# Arabidopsis thaliana LHCA6 (Photosystem I chlorophyll a/b-binding protein 6, chloroplastic)

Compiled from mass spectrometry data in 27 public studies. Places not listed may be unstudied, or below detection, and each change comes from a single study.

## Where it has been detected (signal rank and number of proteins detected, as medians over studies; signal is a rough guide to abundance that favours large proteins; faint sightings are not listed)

- shoot  no. 1100 of 4100 (4 studies, 820 to 1300)
- rosette  no. 1300 of 4600 (2 studies, 1200 to 1400)
- leaf  no. 1300 of 2900 (6 studies, 630 to 2300)
- seedling  no. 1800 of 4500 (8 studies, middle half 1500 to 2200)
- whole plant  no. 2200 of 4600 (3 studies, 1200 to 3100)
- leaf epidermis (Arabidopsis thaliana with Fusarium graminearum)  no. 2400 of 3600 (1 study)

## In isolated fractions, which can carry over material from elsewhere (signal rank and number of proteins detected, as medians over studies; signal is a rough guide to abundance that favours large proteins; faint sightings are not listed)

- shoot, thylakoids  no. 150 of 2600 (1 study)
- chloroplasts  no. 310 of 3700 (1 study)
- leaf, thylakoid membranes  no. 380 of 1600 (2 studies, 180 to 570)

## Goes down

- leaves of 28-day-old Arabidopsis thaliana plants | pNHP1 line vs wild type | 1.8x (n=3)
- leaves of 28-day-old Arabidopsis thaliana plants | pNHP2 line vs wild type | 1.6x (n=3)
- rosette leaves of 7-week-old Arabidopsis thaliana Col-0 plants grown in short days | gnat7 knockout vs wild type | 1.5x (n=4)
- whole Arabidopsis thaliana plants | var1-1 mutant vs wild type, under cold stress at 12 °C | quantified only in WT cold (n=3)
- shoots of 14-day-old Arabidopsis thaliana seedlings grown on MS Gelzan plates | proUBQ10::sfGFP-MfnG (OMY-producing) vs wild type | 1.6x (n=3)